Title: Homo sapiens KLF4, Krueppel-like factor 4

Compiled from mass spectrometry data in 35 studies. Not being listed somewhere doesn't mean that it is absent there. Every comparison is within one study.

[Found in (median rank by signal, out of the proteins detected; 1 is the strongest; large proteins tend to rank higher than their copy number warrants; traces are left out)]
naive pluripotent stem cells — rank 2200 of 4300 (1 study)
articular chondrocytes — rank 3100 of 7200 (1 study)
HEK293 cells — rank 3500 of 7900 (6 studies, 1700 to 4600)
skin — rank 2500 of 3700 (1 study)
KM12 cells — rank 3800 of 6700 (1 study)
22Rv1 cells — rank 3300 of 5100 (1 study)
jejunal enterocytes — rank 3800 of 6200 (1 study)
PSN1 cells — rank 4700 of 8900 (1 study)
colon organoids — rank 4500 of 7400 (1 study)
PC-3 cells — rank 5100 of 9000 (1 study)
LM2 cells — rank 5000 of 7100 (1 study)
LS180 cells — rank 6800 of 11000 (1 study)

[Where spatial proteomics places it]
nucleus — NCI-H1568 cells, NCI-H2009 cells, NCI-H727 cells

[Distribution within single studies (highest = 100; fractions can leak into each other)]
stomach cancer cell lines 100, upper aerodigestive tract cancer cell lines 74, soft tissue cancer cell lines 67, esophagus cancer cell lines 43, down to haematopoietic and lymphoid cancer cell lines 8
MCF7 cells 100, HCC1937 cells 75, HCC1954 cells 66, HCC70 cells 57, down to LCC2 cells 31
SUM185PE cells 100, HCC1937 cells 50, BT-549 cells 32, MDA-MB-231 cells 22, down to HCC1599 cells 12

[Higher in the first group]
ancestral SARS-CoV-2 (7 days) vs UV-inactivated ancestral virus [human Calu-3 lung adenocarcinoma cells]: 1.4x (n=3)
differentiated cells vs stem cells [differentiated epithelial cells of human colon organoids grown in vitro vs stem cells of human colon organoids grown in vitro]: 3.3x (n=3)
Sendai virus infection vs uninfected [subcellular fractions of human fibroblast cells]: 3.6x (n=3)
Sendai virus (4 h) vs uninfected [human fibroblast cells]: 1.4x (n=2)
Sendai virus (6 h) vs uninfected [human fibroblast cells]: 2x (n=2)
Sendai virus (8 h) vs uninfected [human fibroblast cells]: 2.4x (n=2)
MG132 vs DMSO in complete medium [human HEK293T cells]: 2.2x (n=4)
MG132 vs DMSO in cysteine-free medium [human HEK293T cells]: 2x (n=4)
MG132 (from 2 h after infection) vs no MG132, in vaccinia virus infection at 12 h [human HFFF-TERT fibroblasts]: 1.9x (n=3)
PHD2 and GSTP1 double knockout vs control [human HT29 colorectal cancer cells]: 1.6x (n=3)
8 uM Bortezomib (4 h) vs untreated, proliferative cells [human IMR90 lung fibroblasts]: 1.7x (n=4)
8 uM Bortezomib (4 h) vs untreated, senescent cells [human IMR90 lung fibroblasts]: 1.7x (n=4)
basal-out suspension culture vs Matrigel culture, both in differentiation medium for 6 days [human jejunal enteroids derived from adult stem cells]: 2.1x (n=4)
squamous cell carcinoma vs adenocarcinoma [early-stage non-small cell lung cancer tumours]: 1.5x (n=32)
large cell neuroendocrine carcinoma vs adenocarcinoma [early-stage non-small cell lung cancer tumours]: 1.5x (n=10)
IFN-γ (24 h) vs no IFN-γ, both with PTP4A1 siRNA [human NCI-H1944 lung adenocarcinoma cells]: 1.5x (n=3)
IFN-γ (48 h) vs no IFN-γ, both with PTP4A1 siRNA [human NCI-H1944 lung adenocarcinoma cells]: 1.3x (n=3)
5 uM brequinar (24 h) vs DMSO [human PaTu-8902 pancreatic cancer cells]: 1.6x (n=3)
compound T (48 h) vs DMSO [human PC3 cells]: 1.8x (n=3)
IFNγ priming vs no priming, both infected with EPEC-0 for 2 h [human SNU-C5 colorectal cancer cells]: 2.2x (n=2)
laminar shear stress vs static [human umbilical vein endothelial cells (HUVEC) cultured under flow or static conditions]: 6.3x (n=4)
laminar vs oscillatory shear stress [human umbilical vein endothelial cells (HUVEC) cultured under flow or static conditions]: 7.8x (n=4)

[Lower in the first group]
iPSC 201B7 vs parental dermal fibroblasts [human induced pluripotent stem cells 201B7 vs human dermal fibroblasts HDF1388 in culture]: quantified only in Fibroblasts (n=3)
2% DMSO vs N2B27 medium without DMSO [human naive pluripotent stem cells differentiated in 2D culture toward trophectoderm]: 1.5x

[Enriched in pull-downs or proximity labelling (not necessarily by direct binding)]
wild-type HA-N-MYC pull-down vs control pull-down [anti-HA pull-downs from human HEK293 cells]: quantified only in WT N-MYC (n=2)
P44L HA-N-MYC pull-down vs control pull-down [anti-HA pull-downs from human HEK293 cells]: quantified only in P44L N-MYC (n=2)

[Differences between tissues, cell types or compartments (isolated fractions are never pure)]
hiPS cells vs HEK293 cells, both carrying inducible KRAB-dCas9 [Homo sapiens]: 31x lower (n=3)

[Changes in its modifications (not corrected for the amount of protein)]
S236 phosphorylation (O43474): 10% serum (10 min) vs untreated [human BT-474 cells]: 9.9x higher (n=4)
S236 phosphorylation (O43474): 10% serum (10 min) vs untreated [human cardiac myocytes (HCM) in culture]: 68x higher (n=4)
S236 phosphorylation (O43474): 10% serum (10 min) vs untreated [human DLD-1 cells]: 31x higher (n=4)
S236 phosphorylation (O43474): 10% serum (10 min) vs untreated [human HaCaT cells]: 110x higher (n=4)
T316 phosphorylation (O43474): 10% serum (10 min) vs untreated [human ML-1 cells]: 1.6x lower (n=4)
Y242 phosphorylation (O43474): 10% serum (10 min) vs untreated [human cardiac myocytes (HCM) in culture]: 12x higher (n=4)